# Targeted phenolic profile of old leaves of an apple-pear intergeneric hybrid

Mature leaves were sampled from an intergeneric hybrid between apple (Malus domestica) and pear (Pyrus communis) kept in a germplasm collection. Methanol extracts were measured by targeted LC-MS/MS. The hybrid was studied because it can inherit both the dihydrochalcone pathway typical of apple and the arbutin pathway typical of pear.

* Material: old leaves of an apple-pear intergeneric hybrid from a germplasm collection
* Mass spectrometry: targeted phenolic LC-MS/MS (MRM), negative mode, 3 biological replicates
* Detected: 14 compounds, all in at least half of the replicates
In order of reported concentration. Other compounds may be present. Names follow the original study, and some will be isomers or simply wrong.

molecule	detected in
Chlorogenic acid	3/3
Arbutin	3/3
Phloridzin	3/3
Catechin	3/3
Epicatechin	3/3
Procyanidin B1	2/3
Neochlorogenic acid	3/3
Procyanidin B3	3/3
Phloretin	3/3
Cryptochlorogenic acid	3/3
Eriodictyol	3/3
Ellagic acid	2/3
Epigallocatechin	3/3
Epicatechin gallate	2/3

The three leading compounds are chlorogenic acid, arbutin and phloridzin, so the hybrid leaf carries both the pear marker arbutin and the apple dihydrochalcone phloridzin. Catechin and epicatechin follow.